**Equus caballus Scaffold attachment factor B2 (SAFB2)**

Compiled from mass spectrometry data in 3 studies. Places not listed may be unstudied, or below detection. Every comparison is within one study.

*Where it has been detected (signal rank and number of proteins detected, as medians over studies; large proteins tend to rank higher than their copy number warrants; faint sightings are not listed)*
superficial digital flexor tendon  rank 900 of 4600 (1 study)
articular cartilage  rank 990 of 3000 (1 study)
right ventricle  rank 1300 of 4600 (1 study)
deep digital flexor tendon  rank 1300 of 3900 (1 study)
common digital extensor tendon  rank 1400 of 3800 (1 study)
left ventricle  rank 1900 of 4500 (1 study)
right atrium  rank 2000 of 4800 (1 study)
left atrium  rank 2200 of 4500 (1 study)

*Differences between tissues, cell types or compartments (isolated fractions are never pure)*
superficial digital flexor tendon vs common digital extensor tendon — Equus caballus — 1.9× higher (n=19)